At5g59910 Histone H2B.11 in Arabidopsis thaliana

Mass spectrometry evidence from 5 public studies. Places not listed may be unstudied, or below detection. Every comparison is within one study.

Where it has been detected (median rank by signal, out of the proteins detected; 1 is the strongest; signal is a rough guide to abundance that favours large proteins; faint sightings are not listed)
• whole plant | no. 2200 of 7300 (2 studies, 1600 to 2900)

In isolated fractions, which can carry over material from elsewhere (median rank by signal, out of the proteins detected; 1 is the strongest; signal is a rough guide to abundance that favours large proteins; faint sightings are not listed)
• chloroplasts | no. 100 of 3700 (1 study)
• leaf, cell wall | no. 140 of 2300 (1 study)

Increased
• endogenous peptides extracted from leaves of 6-week-old Arabidopsis thaliana plants | top1top2 double knockout vs wild type Col-0 | 5.8x (n=3)